Schizosaccharomyces pombe SPBC800.10c (Uncharacterized calcium-binding protein C800.10c)

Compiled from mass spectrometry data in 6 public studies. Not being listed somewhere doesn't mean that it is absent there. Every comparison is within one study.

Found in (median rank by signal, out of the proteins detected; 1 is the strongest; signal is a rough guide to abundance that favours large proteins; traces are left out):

- cultured cells — #560 of 1800 (4 studies, 310 to 620)

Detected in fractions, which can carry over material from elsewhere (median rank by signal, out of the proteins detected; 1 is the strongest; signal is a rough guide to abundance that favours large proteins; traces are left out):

- cultured cells, culture medium — #380 of 2800 (1 study)

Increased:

- phosphate-free medium for 4 h vs before starvation — Schizosaccharomyces pombe whole-cell lysates — 1.4×
- phosphate-free medium for 8 h vs before starvation — Schizosaccharomyces pombe whole-cell lysates — 1.7×
- phosphate-free medium for 12 h vs before starvation — Schizosaccharomyces pombe whole-cell lysates — 1.8×
- phosphate-free medium for 24 h vs before starvation — Schizosaccharomyces pombe whole-cell lysates — 1.9×